Ube2d3 knockdown versus control in mouse TRF2ts fibroblasts with capped telomeres

Mouse embryonic fibroblasts lacking p53 and endogenous TRF2 but carrying a temperature-sensitive TRF2 were kept at 32 °C, where telomeres remain protected. Cells carrying an shRNA against the ubiquitin-conjugating enzyme UBE2D3 were compared with cells carrying a scrambled control shRNA. UBE2D3 cooperates with the E3 ligase RNF168 in DNA-damage ubiquitin signalling.

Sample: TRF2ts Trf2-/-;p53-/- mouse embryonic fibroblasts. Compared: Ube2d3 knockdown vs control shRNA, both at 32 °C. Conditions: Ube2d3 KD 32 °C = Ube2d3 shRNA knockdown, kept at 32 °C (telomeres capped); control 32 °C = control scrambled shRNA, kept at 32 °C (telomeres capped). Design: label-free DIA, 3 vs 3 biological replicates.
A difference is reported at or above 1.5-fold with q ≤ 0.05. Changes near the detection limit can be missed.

Of 5539 proteins compared, 1 was higher and 1 lower in “Ube2d3 KD 32 °C” than in “control 32 °C”.

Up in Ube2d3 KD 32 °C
Gene	Description	Fold change	q
Thbs2	Thrombospondin-2	1.6x	0.04

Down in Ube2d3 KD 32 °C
Gene	Description	Fold change	q
Col1a1	Collagen alpha-1(I) chain	1.8x	0.02

Without telomere uncapping, knockdown of UBE2D3 barely alters the proteome. Thrombospondin-2 rises and collagen I alpha-1 falls.